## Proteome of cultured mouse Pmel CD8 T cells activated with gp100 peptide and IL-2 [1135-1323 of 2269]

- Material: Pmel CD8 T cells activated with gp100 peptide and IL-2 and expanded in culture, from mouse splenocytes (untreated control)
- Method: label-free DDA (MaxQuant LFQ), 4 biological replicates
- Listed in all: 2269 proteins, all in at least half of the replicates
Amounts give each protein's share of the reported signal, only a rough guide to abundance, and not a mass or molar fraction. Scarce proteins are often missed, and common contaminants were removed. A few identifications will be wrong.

Rank	Gene	Description	Share (ppm)	Found in
1135	Ncbp1	Nuclear cap-binding protein subunit 1	110	4/4
1136	Inpp5d	Phosphatidylinositol 3,4,5-trisphosphate 5-phosphatase 1	110	4/4
1137	Tes	Testin	110	4/4
1138	Cops7a	COP9 signalosome complex subunit 7a	110	4/4
1139	Mcts1/Mcts2	Malignant T-cell-amplified sequence 1	110	4/4
1140	Vps29	Vacuolar protein sorting-associated protein 29	110	3/4
1141	Arhgef6	Rho guanine nucleotide exchange factor 6	110	4/4
1142	Rer1	Protein RER1	110	4/4
1143	P01852	T-cell receptor beta-1 chain C region	110	4/4
1144	Nsf	Vesicle-fusing ATPase	110	4/4
1145	Ivns1abp	Influenza virus NS1A-binding protein homolog	110	4/4
1146	Ppp6r1	Serine/threonine-protein phosphatase 6 regulatory subunit 1	110	4/4
1147	Hpf1	Histone PARylation factor 1	110	4/4
1148	Parp1	Poly [ADP-ribose] polymerase 1	110	4/4
1149	Pitrm1	Presequence protease, mitochondrial	110	4/4
1150	Snx5	Sorting nexin-5	110	4/4
1151	Nipsnap3b	Protein NipSnap homolog 3B	110	4/4
1152	Ppp6c	Serine/threonine-protein phosphatase 6 catalytic subunit	110	4/4
1153	Thop1	Thimet oligopeptidase	110	4/4
1154	Agps	Alkyldihydroxyacetonephosphate synthase, peroxisomal	110	4/4
1155	Alkbh5	RNA demethylase ALKBH5	110	3/4
1156	Sms	Spermine synthase	110	4/4
1157	Gale	UDP-glucose 4-epimerase	110	4/4
1158	Pnkp	Bifunctional polynucleotide phosphatase/kinase	110	4/4
1159	Rpap3	RNA polymerase II-associated protein 3	110	4/4
1160	Eif4g2	Eukaryotic translation initiation factor 4 gamma 2	110	4/4
1161	Cd3e	T-cell surface glycoprotein CD3 epsilon chain	110	4/4
1162	Sun2	SUN domain-containing protein 2	110	4/4
1163	Il16	Pro-interleukin-16	100	4/4
1164	Rprd1b	Regulation of nuclear pre-mRNA domain-containing protein 1B	100	4/4
1165	Crlf3	Cytokine receptor-like factor 3	100	4/4
1166	Eml4	Echinoderm microtubule-associated protein-like 4	100	4/4
1167	Cirbp	Cold-inducible RNA-binding protein	100	4/4
1168	Ndufs1	NADH-ubiquinone oxidoreductase 75 kDa subunit, mitochondrial	100	4/4
1169	Trnt1	CCA tRNA nucleotidyltransferase 1, mitochondrial	100	4/4
1170	Mapk3	Mitogen-activated protein kinase 3	100	4/4
1171	Coro1b	Coronin-1B	100	4/4
1172	Ppp2r5c	Serine/threonine-protein phosphatase 2A 56 kDa regulatory subunit gamma isoform	100	3/4
1173	Timm44	Mitochondrial import inner membrane translocase subunit TIM44	100	4/4
1174	Pold1	DNA polymerase delta catalytic subunit	100	4/4
1175	Tcerg1	Transcription elongation regulator 1	100	4/4
1176	Rfc2	Replication factor C subunit 2	100	4/4
1177	Vps36	Vacuolar protein-sorting-associated protein 36	100	3/4
1178	Scamp3	Secretory carrier-associated membrane protein 3	100	4/4
1179	Rrp9	U3 small nucleolar RNA-interacting protein 2	100	4/4
1180	Ugp2	UTP--glucose-1-phosphate uridylyltransferase	100	4/4
1181	Clns1a	Methylosome subunit pICln	100	3/4
1182	Ctbp1	C-terminal-binding protein 1	100	4/4
1183	Aifm1	Apoptosis-inducing factor 1, mitochondrial	100	4/4
1184	Ncaph	Condensin complex subunit 2	100	4/4
1185	Def6	Differentially expressed in FDCP 6	100	4/4
1186	Atp6v1f	V-type proton ATPase subunit F	100	3/4
1187	Adk	Adenosine kinase	100	4/4
1188	Isoc1	Isochorismatase domain-containing protein 1	100	4/4
1189	Itgb1	Integrin beta-1	100	4/4
1190	Kif5b	Kinesin-1 heavy chain	100	4/4
1191	Exosc4	Exosome complex component RRP41	100	4/4
1192	Higd1a	HIG1 domain family member 1A, mitochondrial	100	4/4
1193	Coro7	Coronin-7	100	4/4
1194	Cwc15	Spliceosome-associated protein CWC15 homolog	99	4/4
1195	Cbfb	Core-binding factor subunit beta	99	3/4
1196	Irf4	Interferon regulatory factor 4	99	4/4
1197	Acsf2	Medium-chain acyl-CoA ligase ACSF2, mitochondrial	99	4/4
1198	Cfdp1	Craniofacial development protein 1	99	4/4
1199	Dnajc3	DnaJ homolog subfamily C member 3	99	4/4
1200	Snx6	Sorting nexin-6	98	3/4
1201	Dstn	Destrin	98	4/4
1202	Rras2	Ras-related protein R-Ras2	98	4/4
1203	Cpsf3	Cleavage and polyadenylation specificity factor subunit 3	98	4/4
1204	Sacm1l	Phosphatidylinositol-3-phosphatase SAC1	97	4/4
1205	Eif2a	Eukaryotic translation initiation factor 2A	97	4/4
1206	Mbd2	Methyl-CpG-binding domain protein 2	97	4/4
1207	Runx3	Runt-related transcription factor 3	97	4/4
1208	Bcl10	B-cell lymphoma/leukemia 10	97	4/4
1209	Gzmc	Granzyme C	97	4/4
1210	Hspbp1	Hsp70-binding protein 1	97	4/4
1211	Sympk	Symplekin	97	4/4
1212	Fam98a	Protein FAM98A	97	4/4
1213	Tgtp1/Tgtp2	T-cell-specific guanine nucleotide triphosphate-binding protein 1	97	4/4
1214	Ndufa10	NADH dehydrogenase [ubiquinone] 1 alpha subcomplex subunit 10, mitochondrial	97	4/4
1215	Atp2b4	Plasma membrane calcium-transporting ATPase 4	97	4/4
1216	Numa1	Nuclear mitotic apparatus protein 1	97	4/4
1217	Stk10	Serine/threonine-protein kinase 10	96	4/4
1218	Acap1	Arf-GAP with coiled-coil, ANK repeat and PH domain-containing protein 1	96	4/4
1219	Ap2a2	AP-2 complex subunit alpha-2	96	4/4
1220	Rnf213	E3 ubiquitin-protein ligase RNF213	96	3/4
1221	Scfd1	Sec1 family domain-containing protein 1	96	4/4
1222	Coro2a	Coronin-2A	95	4/4
1223	Ddx42	ATP-dependent RNA helicase DDX42	95	4/4
1224	Ranbp3	Ran-binding protein 3	95	4/4
1225	Ppp1cc	Serine/threonine-protein phosphatase PP1-gamma catalytic subunit	95	4/4
1226	Gfm1	Elongation factor G, mitochondrial	95	4/4
1227	Sec23ip	SEC23-interacting protein	95	4/4
1228	Arl3	ADP-ribosylation factor-like protein 3	95	4/4
1229	Wdr26	WD repeat-containing protein 26	94	4/4
1230	Adgre5	Adhesion G protein-coupled receptor E5	94	4/4
1231	Plcg1	1-phosphatidylinositol 4,5-bisphosphate phosphodiesterase gamma-1	94	4/4
1232	Rpl32	Large ribosomal subunit protein eL32	94	4/4
1233	Ecpas	Proteasome adapter and scaffold protein ECM29	93	4/4
1234	Zbtb8os	Protein archease	93	4/4
1235	Ddx47	Probable ATP-dependent RNA helicase DDX47	93	4/4
1236	Apex1	DNA repair nuclease/redox regulator APEX1	93	4/4
1237	Pnn	Pinin	93	3/4
1238	Gltp	Glycolipid transfer protein	92	4/4
1239	Rdh11	Retinol dehydrogenase 11	92	4/4
1240	Prpsap1	Phosphoribosyl pyrophosphate synthase-associated protein 1	92	4/4
1241	Actr1b	Beta-centractin	92	4/4
1242	Mta1	Metastasis-associated protein MTA1	92	4/4
1243	Letm1	Mitochondrial proton/calcium exchanger protein	92	4/4
1244	Rock1	Rho-associated protein kinase 1	92	4/4
1245	Ppp4c	Serine/threonine-protein phosphatase 4 catalytic subunit	92	4/4
1246	Rps6ka3	Ribosomal protein S6 kinase alpha-3	92	4/4
1247	Dnm1l	Dynamin-1-like protein	92	4/4
1248	Cops8	COP9 signalosome complex subunit 8	91	4/4
1249	Pcnp	PEST proteolytic signal-containing nuclear protein	91	4/4
1250	Prpsap2	Phosphoribosyl pyrophosphate synthase-associated protein 2	91	4/4
1251	Acaca	Acetyl-CoA carboxylase 1	91	4/4
1252	Timm8b	Mitochondrial import inner membrane translocase subunit Tim8 B	91	4/4
1253	FAM120A	Constitutive coactivator of PPAR-gamma-like protein 1	91	4/4
1254	Malt1	Mucosa-associated lymphoid tissue lymphoma translocation protein 1 homolog	91	4/4
1255	Ddx46	Probable ATP-dependent RNA helicase DDX46	91	4/4
1256	Pcyt2	Ethanolamine-phosphate cytidylyltransferase	91	4/4
1257	Tmx1	Thioredoxin-related transmembrane protein 1	91	4/4
1258	Lyar	Cell growth-regulating nucleolar protein	91	4/4
1259	Acsl5	Long-chain-fatty-acid--CoA ligase 5	90	4/4
1260	Spag7	Sperm-associated antigen 7	90	4/4
1261	Mapk14	Mitogen-activated protein kinase 14	90	4/4
1262	Hmbs	Porphobilinogen deaminase	90	4/4
1263	Tiprl	TIP41-like protein	90	4/4
1264	Rpl14	Large ribosomal subunit protein eL14	90	4/4
1265	Rab18	Ras-related protein Rab-18	90	4/4
1266	Dock10	Dedicator of cytokinesis protein 10	90	4/4
1267	Bin1	Myc box-dependent-interacting protein 1	90	4/4
1268	Snx3	Sorting nexin-3	90	4/4
1269	Slc25a1	Tricarboxylate transport protein, mitochondrial	89	4/4
1270	Bola1	BolA-like protein 1	89	4/4
1271	Exosc2	Exosome complex component RRP4	89	4/4
1272	Dnajb1	DnaJ homolog subfamily B member 1	89	4/4
1273	Stat5b	Signal transducer and activator of transcription 5B	89	4/4
1274	Nup98	Nuclear pore complex protein Nup98-Nup96	89	4/4
1275	Agfg1	Arf-GAP domain and FG repeat-containing protein 1	89	4/4
1276	Ipo11	Importin-11	89	4/4
1277	Prf1	Perforin-1	88	4/4
1278	Plaa	Phospholipase A-2-activating protein	88	4/4
1279	Rnps1	RNA-binding protein with serine-rich domain 1	88	2/4
1280	Dctn1	Dynactin subunit 1	88	4/4
1281	Man2b1	Lysosomal alpha-mannosidase	88	4/4
1282	Ppme1	Protein phosphatase methylesterase 1	88	4/4
1283	Nop2	28S rRNA (cytosine-C(5))-methyltransferase	88	4/4
1284	Nup50	Nuclear pore complex protein Nup50	88	4/4
1285	Nup54	Nuclear pore complex protein Nup54	88	4/4
1286	Lpxn	Leupaxin	88	4/4
1287	Vamp8	Vesicle-associated membrane protein 8	88	4/4
1288	Acads	Short-chain specific acyl-CoA dehydrogenase, mitochondrial	88	4/4
1289	Dkc1	H/ACA ribonucleoprotein complex subunit DKC1	87	4/4
1290	Snw1	SNW domain-containing protein 1	87	4/4
1291	Hsd17b4	Peroxisomal multifunctional enzyme type 2	87	4/4
1292	Ebp	3-beta-hydroxysteroid-Delta(8),Delta(7)-isomerase	87	4/4
1293	Gid8	Glucose-induced degradation protein 8 homolog	87	4/4
1294	Gnpda1	Glucosamine-6-phosphate deaminase 1	87	3/4
1295	Naa10	N-alpha-acetyltransferase 10	87	4/4
1296	Smc1a	Structural maintenance of chromosomes protein 1A	87	4/4
1297	Uba5	Ubiquitin-like modifier-activating enzyme 5	87	3/4
1298	Flii	Protein flightless-1 homolog	87	4/4
1299	Apeh	Acylamino-acid-releasing enzyme	87	4/4
1300	Gimap9	GTPase IMAP family member 9	87	4/4
1301	Zc3h11a	Zinc finger CCCH domain-containing protein 11A	86	4/4
1302	Rcsd1	CapZ-interacting protein	86	4/4
1303	Ckap5	Cytoskeleton-associated protein 5	86	4/4
1304	Gpd1l	Glycerol-3-phosphate dehydrogenase 1-like protein	86	4/4
1305	Echs1	Enoyl-CoA hydratase, mitochondrial	86	4/4
1306	Idh3g	Isocitrate dehydrogenase [NAD] subunit gamma 1, mitochondrial	85	4/4
1307	Ilf3	Interleukin enhancer-binding factor 3	85	4/4
1308	Txndc12	Thioredoxin domain-containing protein 12	85	4/4
1309	Srprb	Signal recognition particle receptor subunit beta	85	4/4
1310	Edc4	Enhancer of mRNA-decapping protein 4	85	4/4
1311	Nedd4	E3 ubiquitin-protein ligase NEDD4	85	4/4
1312	Rcn2	Reticulocalbin-2	85	4/4
1313	Cops5	COP9 signalosome complex subunit 5	85	4/4
1314	Parvg	Gamma-parvin	85	4/4
1315	Hmgn5	High mobility group nucleosome-binding domain-containing protein 5	85	4/4
1316	Nubp2	Cytosolic Fe-S cluster assembly factor NUBP2	85	4/4
1317	Cyc1	Cytochrome c1, heme protein, mitochondrial	84	4/4
1318	Iap	IgE-binding protein	84	4/4
1319	Slc7a5	Large neutral amino acids transporter small subunit 1	84	4/4
1320	Surf4	Surfeit locus protein 4	84	4/4
1321	Pdk1	[Pyruvate dehydrogenase (acetyl-transferring)] kinase isozyme 1, mitochondrial	84	4/4
1322	Arhgap45	Rho GTPase-activating protein 45	84	4/4
1323	Chchd3	MICOS complex subunit Mic19	84	4/4